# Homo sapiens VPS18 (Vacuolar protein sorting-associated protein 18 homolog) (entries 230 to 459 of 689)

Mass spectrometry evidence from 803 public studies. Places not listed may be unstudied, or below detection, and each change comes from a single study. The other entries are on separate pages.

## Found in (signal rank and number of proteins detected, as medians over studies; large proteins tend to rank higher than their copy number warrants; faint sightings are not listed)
- brown adipocytes	no. 1800 of 3100 (1 study)
- MOLT-4 cells	no. 2300 of 5000 (1 study)
- UMRC-2 cells	no. 1600 of 2400 (1 study)
- organotypic epidermis	no. 2600 of 6700 (1 study)
- mature monocyte-derived dendritic cells (Homo sapiens with human herpesvirus 1)	no. 2000 of 3800 (1 study)
- cultured breast cell line	no. 2700 of 6900 (1 study)
- small airway	no. 1700 of 2600 (1 study)
- U937 cells	no. 2500 of 5800 (5 studies, 1700 to 2600)
- peripheral blood mononuclear cells	no. 2500 of 6100 (4 studies, 1400 to 3800)
- ARPE-19 cells	no. 2600 of 6600 (2 studies, 2100 to 3200)
- craniopharyngioma	no. 1900 of 3600 (1 study)
- iPSC-derived astrocytes (Homo sapiens with JC polyomavirus)	no. 2800 of 7600 (1 study)
- dermal fibroblasts	no. 2500 of 5800 (7 studies, 1900 to 3100)
- ME-1 cells	no. 2500 of 5800 (1 study)
- Caco-2 cells	no. 2700 of 6800 (3 studies, 2100 to 3300)
- skull	no. 2100 of 4200 (2 studies, 1600 to 2700)
- SK-OV-3 cells	no. 2300 of 4800 (1 study)
- hTERT RPE-1 cells	no. 2900 of 7800 (2 studies, 2100 to 3700)
- peripheral blood AML blasts	no. 2400 of 5500 (1 study)
- adipocytes	no. 1800 of 3000 (1 study)
- OCI-AML2 cells	no. 2400 of 5200 (2 studies, 2100 to 2700)
- BT-474 cells	no. 2500 of 5800 (4 studies, 960 to 2800)
- NCI-H929 cells	no. 3000 of 8500 (1 study)
- HFF-1 cells	no. 2400 of 5400 (3 studies, 2200 to 3000)
- middle temporal gyrus	no. 1900 of 3200 (1 study)
- cholangiocytes	no. 2900 of 7500 (1 study)
- GSC456 glioblastoma stem cells	no. 2800 of 7000 (1 study)
- platelets	no. 2000 of 3500 (4 studies, 1100 to 2200)
- stem cell-derived islets	no. 2300 of 4700 (1 study)
- 1321N1 cells	no. 3500 of 11000 (1 study)
- Mono-Mac-6 cells	no. 2600 of 6000 (1 study)
- A375 cells	no. 2600 of 6000 (10 studies, middle half 2100 to 3100)
- renal proximal tubular epithelial cells	no. 2900 of 7500 (1 study)
- naive T cells	no. 2500 of 5400 (1 study)
- astrocytes (Homo sapiens with Severe acute respiratory syndrome coronavirus 2)	no. 2500 of 5600 (1 study)
- trophectoderm stem cells	no. 1800 of 3000 (1 study)
- SK-N-BE(2) cells	no. 2700 of 6600 (2 studies, 1600 to 3900)
- thoracic aorta	no. 2800 of 6800 (1 study)
- skin mast cells	no. 1800 of 2900 (1 study)
- LM2 cells	no. 2900 of 7400 (1 study)
- OCI-AML5 cells	no. 2600 of 5900 (1 study)
- SGBS preadipocytes	no. 1700 of 2600 (1 study)
- interventricular septum	no. 2500 of 5400 (1 study)
- CD34+ bone marrow cells	no. 2200 of 4100 (1 study)
- germinal vesicle oocytes	no. 2600 of 6000 (1 study)
- cerebral cortex	no. 2500 of 5500 (4 studies, 2000 to 3300)
- skin	no. 2100 of 3700 (7 studies, 310 to 3000)
- bone marrow mesenchymal stromal cells	no. 2400 of 4800 (2 studies, 2100 to 2700)
- mobilized peripheral blood CD34+ cells	no. 3100 of 8300 (1 study)
- skull bone marrow	no. 2300 of 4300 (1 study)
- renal proximal tubular epithelial cells (Homo sapiens with BK polyomavirus)	no. 3000 of 7500 (1 study)
- SaOS-2 cells	no. 2500 of 5400 (2 studies, 2400 to 2600)
- white matter	no. 2500 of 5200 (2 studies, 2400 to 2500)
- vertebra	no. 2600 of 5700 (1 study)
- lung adenocarcinoma cells	no. 2900 of 7100 (2 studies, 2800 to 3000)
- SW480 cells	no. 3000 of 7400 (6 studies, 2400 to 4100)
- lung tumor	no. 2800 of 6600 (3 studies, 2600 to 4100)
- 293T cells	no. 3000 of 7600 (1 study)
- LS180 cells	no. 3600 of 11000 (1 study)
- 293T cells (Homo sapiens with Severe acute respiratory syndrome coronavirus 2)	no. 3000 of 7600 (1 study)
- sensorimotor cortex	no. 2000 of 3200 (1 study)
- A673 cells	no. 2700 of 5900 (2 studies, 2400 to 3000)
- iPSC-derived myoblasts	no. 2700 of 5700 (1 study)
- SiHa cells (Homo sapiens with Human papillomavirus type 16)	no. 2200 of 3900 (1 study)
- SK-MEL-239 cells	no. 2400 of 4700 (1 study)
- adipose tissue mast cells	no. 1900 of 3000 (1 study)
- pelvis	no. 2600 of 5400 (1 study)
- BT40 cells	no. 2400 of 4600 (1 study)
- intermediate monocytes	no. 2300 of 4100 (1 study)
- dermal microvascular endothelial cells	no. 2900 of 6700 (2 studies, 2300 to 3400)
- EOL-1 cells	no. 2700 of 5900 (1 study)
- T2 cells	no. 2400 of 4700 (1 study)
- bone marrow stromal stem cells	no. 2200 of 3700 (1 study)
- stratum corneum	no. 2100 of 3500 (1 study)
- SNU-C5 cells (Homo sapiens with Escherichia coli)	no. 3400 of 9100 (1 study)
- OCI-AML3 cells	no. 2600 of 5200 (2 studies, 2300 to 2800)
- pancreatic cancer cells	no. 3000 of 7000 (2 studies, 2600 to 3400)
- Burkitt lymphoma tumor	no. 2500 of 4900 (1 study)
- intestinal epithelial cell monolayers	no. 2600 of 5500 (1 study)
- meninges	no. 2000 of 3100 (1 study)
- urinary bladder	no. 2400 of 4600 (1 study)
- SKM-1 cells	no. 2800 of 6000 (1 study)
- K562 cells	no. 2800 of 6200 (17 studies, middle half 2100 to 3300)
- A549-ACE2 cells (Homo sapiens with Severe acute respiratory syndrome coronavirus 2)	no. 2700 of 5500 (2 studies, 1700 to 3700)
- skin organoid epidermis	no. 3000 of 7100 (1 study)
- ML-2 cells	no. 2700 of 5800 (1 study)
- bronchial epithelial cells (Homo sapiens with Severe acute respiratory syndrome-related coronavirus)	no. 2700 of 5400 (1 study)
- 2-cell embryo	no. 2800 of 6100 (1 study)
- SNU-C5 cells	no. 3200 of 8000 (1 study)
- astrocytes (Homo sapiens with Human immunodeficiency virus 1 with Severe acute respiratory syndrome coronavirus 2)	no. 2700 of 5600 (1 study)
- olfactory bulb	no. 2000 of 3000 (2 studies, 1700 to 2300)
- thyroid gland	no. 2300 of 4100 (2 studies, 1900 to 2800)
- THP-1 cells	no. 2800 of 5900 (12 studies, middle half 2600 to 3700)
- Merkel cell carcinoma xenograft tumor (Homo sapiens with Mus musculus)	no. 3800 of 11000 (1 study)
- hippocampus	no. 2400 of 4200 (3 studies, 1000 to 2800)
- trophectoderm-like cells	no. 3400 of 8600 (1 study)
- leukemic stem/progenitor cells	no. 3200 of 7800 (1 study)
- bronchial epithelial cells	no. 2700 of 5500 (1 study)
- SK-HEP-1 cells	no. 2200 of 3600 (1 study)
- RERF-LC-KJ cells	no. 2100 of 3300 (1 study)
- Huh7 cells (Homo sapiens with SARS coronavirus)	no. 2900 of 6500 (1 study)
- 22Rv1 cells	no. 2900 of 6300 (4 studies, 2700 to 3200)
- colon organoids	no. 2700 of 5400 (2 studies, 2200 to 3200)
- bronchial epithelial cells (Homo sapiens with Severe acute respiratory syndrome coronavirus 2)	no. 2700 of 5400 (1 study)
- myoblasts	no. 2100 of 3400 (1 study)
- A549 cells (Homo sapiens with Simian adenovirus Y25 with Severe acute respiratory syndrome coronavirus 2)	no. 3000 of 6400 (1 study)
- OVCAR-8 cells	no. 3000 of 6600 (1 study)
- KG-1a cells	no. 2900 of 6000 (1 study)
- astrocytes	no. 2600 of 4800 (2 studies, 2500 to 2700)
- H4 cells	no. 2700 of 5100 (1 study)
- MM6 cells	no. 2900 of 5900 (1 study)
- ovarian tumor	no. 3200 of 7300 (3 studies, 2900 to 3300)
- proximal tubular epithelial cells	no. 3000 of 6400 (1 study)
- COR-L24 cells	no. 3400 of 8500 (1 study)
- A549-ACE2 cells	no. 2700 of 5300 (2 studies, 1800 to 3700)
- MCF7-TR cells	no. 2100 of 3100 (1 study)
- MDA-MB-468 cells	no. 3100 of 6700 (3 studies, 3000 to 4000)
- EA.hy926 cells	no. 3300 of 7900 (2 studies, 2600 to 4000)
- THP-1 macrophages	no. 2700 of 5200 (6 studies, 1900 to 3700)
- SIG-M5 cells	no. 2900 of 5800 (1 study)
- coronary artery smooth muscle cells	no. 2300 of 3600 (2 studies, 2200 to 2300)
- KG-1 cells	no. 2900 of 6000 (1 study)
- temporal lobe	no. 2300 of 3800 (1 study)
- PSN1 cells	no. 3600 of 8900 (1 study)
- MCF-7 cells	no. 3000 of 6500 (18 studies, middle half 2400 to 3400)
- KM12L4a cells	no. 2800 of 5600 (1 study)
- MM.1S cells	no. 3000 of 6400 (6 studies, 1900 to 3400)
- MDA-MB-231 cells	no. 3000 of 6000 (18 studies, middle half 2500 to 3400)
- cerebral organoids	no. 3100 of 6500 (6 studies, 2500 to 3800)
- SW620 cells	no. 3100 of 6800 (3 studies, 2800 to 3900)
- ovarian carcinoma	no. 2500 of 4400 (1 study)
- neural progenitor cells	no. 3300 of 7300 (3 studies, 2700 to 4300)
- CD3+ T cells	no. 2100 of 3100 (1 study)
- anterior lens capsule	no. 2800 of 5500 (1 study)
- skin-derived mast cells	no. 2400 of 4100 (1 study)
- KM12 cells	no. 3100 of 6700 (1 study)
- colon submucosa/wall	no. 2100 of 3000 (1 study)
- NCI-H292 cells	no. 3000 of 6000 (1 study)
- iPSC-derived cortical neurons	no. 2800 of 5500 (2 studies, 1500 to 4200)
- Huh7 cells (Homo sapiens with Severe acute respiratory syndrome coronavirus 2)	no. 3300 of 7600 (1 study)
- keratinocytes	no. 2500 of 4200 (4 studies, 1800 to 3300)
- T-ALL cells	no. 3300 of 7500 (1 study)
- cardiac organoids	no. 3100 of 6600 (1 study)
- OV81.2 cells	no. 3300 of 7200 (1 study)
- Hs 578T cells	no. 2900 of 5600 (2 studies, 2300 to 3400)
- right atrium	no. 2800 of 5200 (1 study)
- AGS cells	no. 2800 of 5300 (3 studies, 2300 to 3100)
- Flp-In T-REx 293 cells	no. 3500 of 8300 (1 study)
- choroid plexus organoids	no. 3100 of 6300 (1 study)
- HT-1080 cells	no. 3100 of 6600 (4 studies, 2700 to 3500)
- SK-MEL-2 cells	no. 3100 of 6600 (1 study)
- A549 cells	no. 3300 of 7200 (17 studies, middle half 2900 to 3800)
- myoblasts (Homo sapiens with Zika virus)	no. 2200 of 3300 (1 study)
- myocardium	no. 3000 of 6000 (1 study)
- induced hepatocytes	no. 3000 of 5900 (1 study)
- colorectal cancer organoids	no. 3100 of 6300 (2 studies, 3000 to 3200)
- DKFZ-BT40 cells	no. 2900 of 5600 (1 study)
- OPM-2 cells	no. 3500 of 8100 (1 study)
- U-87 MG cells	no. 3500 of 7900 (2 studies, 3200 to 3700)
- kidney	no. 2600 of 4500 (3 studies, 1300 to 2600)
- HEK293 cells	no. 3300 of 7100 (24 studies, middle half 3100 to 3900)
- peripheral blood leukocytes	no. 2500 of 4100 (1 study)
- A549 cells (Homo sapiens with Influenza A virus)	no. 3600 of 8600 (3 studies, 3500 to 4000)
- occipital artery	no. 2600 of 4200 (1 study)
- frontal cortex	no. 2800 of 5100 (2 studies, 1800 to 3800)
- pluripotent stem cell-derived neurons	no. 2500 of 4100 (1 study)
- A549 cells (Homo sapiens with Influenza B virus)	no. 2900 of 5300 (1 study)
- SNU-387 cells	no. 3200 of 6300 (2 studies, 2500 to 3800)
- granulosa cells	no. 2900 of 5200 (2 studies, 1900 to 3800)
- CD4+ T cells	no. 3500 of 7700 (2 studies, 3400 to 3600)
- substantia nigra	no. 2800 of 5000 (2 studies, 2500 to 3200)
- honeycomb cyst airway	no. 2400 of 3500 (1 study)
- blood	no. 2300 of 3400 (1 study)
- PLB-985 cells	no. 3100 of 5900 (1 study)
- paraganglioma	no. 2300 of 3500 (1 study)
- enteroids	no. 3200 of 6300 (1 study)
- T-REx-293 cells	no. 3800 of 8900 (1 study)
- HEK293T cells	no. 3200 of 6400 (23 studies, middle half 2500 to 3900)
- liver spheroids	no. 3100 of 5900 (1 study)
- DU145 cells	no. 3200 of 6200 (2 studies, 2700 to 3700)
- OE33 cells	no. 3000 of 5500 (1 study)
- embryonic stem cells	no. 3400 of 7200 (5 studies, 2500 to 5000)
- MEG-01 cells	no. 3400 of 7300 (2 studies, 3400 to 3500)
- urothelial cells (Homo sapiens with BK polyomavirus)	no. 3500 of 7500 (1 study)
- urothelial cells	no. 3500 of 7500 (1 study)
- cerebellum	no. 2500 of 3800 (1 study)
- breast	no. 3300 of 6600 (2 studies, 3200 to 3300)
- premotor cortex	no. 2500 of 3700 (1 study)
- jejunal enterocytes	no. 3200 of 6200 (1 study)
- MCF10A cells	no. 3400 of 7200 (5 studies, 2800 to 3700)
- HFF-1 cells (Homo sapiens with Human betaherpesvirus 5)	no. 2900 of 5100 (1 study)
- DKFZ-BT66 cells	no. 3100 of 5700 (1 study)
- NBL-S cells	no. 2500 of 3900 (1 study)
- LX-2 cells	no. 3500 of 7300 (2 studies, 3400 to 3600)
- skin tumor	no. 3300 of 6500 (1 study)
- Panc 10.05 cells	no. 3000 of 5500 (1 study)
- HCT116 cells	no. 3300 of 6700 (17 studies, middle half 2700 to 3800)
- U2OS cells	no. 3300 of 6700 (11 studies, middle half 2800 to 3800)
- iPSC-derived cardiac cells	no. 3400 of 6800 (1 study)
- HepG2 cells	no. 3600 of 7700 (13 studies, middle half 3300 to 4200)
- dentate gyrus	no. 2900 of 4900 (1 study)
- SUM159PT cells	no. 3200 of 6000 (4 studies, 2200 to 3600)
- bladder cancer cell lines	no. 2900 of 4900 (1 study)
- dental pulp stem cells	no. 2700 of 4400 (1 study)
- iPSC-derived midbrain dopaminergic neurons	no. 3400 of 6800 (2 studies, 2500 to 4300)
- SD-1 cells	no. 3100 of 5700 (1 study)
- CD8+ CAR-T cells	no. 3300 of 6400 (1 study)
- U251 cells	no. 3400 of 6600 (2 studies, 2100 to 4600)
- epidermis of skin equivalent	no. 2500 of 3700 (1 study)
- right atrial appendage	no. 2600 of 3900 (1 study)
- HEL92.1.7 cells	no. 3200 of 5800 (1 study)
- Huh7 cells	no. 3600 of 7600 (7 studies, 2600 to 4300)
- luminal progenitor cells	no. 3200 of 5800 (1 study)
- KMS-34 cells	no. 2800 of 4700 (1 study)
- UT-7 cells	no. 3200 of 5900 (1 study)
- T cells	no. 2700 of 4200 (2 studies, 1700 to 3700)
- MKL-1 cells (Homo sapiens with Merkel cell polyomavirus)	no. 2600 of 3900 (1 study)
- tonsil	no. 2900 of 5000 (1 study)
- HMy2.C1R cells	no. 3700 of 7700 (1 study)
- colon	no. 2800 of 4400 (5 studies, 1700 to 3500)
- SET-2 cells	no. 3200 of 5900 (1 study)
- AML cells	no. 3200 of 5800 (4 studies, 2500 to 4400)
- OVCAR-3 cells	no. 3900 of 8700 (2 studies, 3100 to 4700)
- jejunal mucosa	no. 3400 of 6400 (1 study)
- MDA-MB-231-LM2 cells	no. 3200 of 5600 (1 study)
- HMC3 cells	no. 3800 of 8100 (2 studies, 2000 to 5500)
- H9 embryonic stem cells	no. 2900 of 4600 (1 study)
- LM3 cells	no. 3100 of 5300 (1 study)
- Calu-3 cells	no. 3700 of 7400 (2 studies, 3100 to 4200)
- SK-BR-3 cells	no. 3200 of 5700 (2 studies, 2700 to 3700)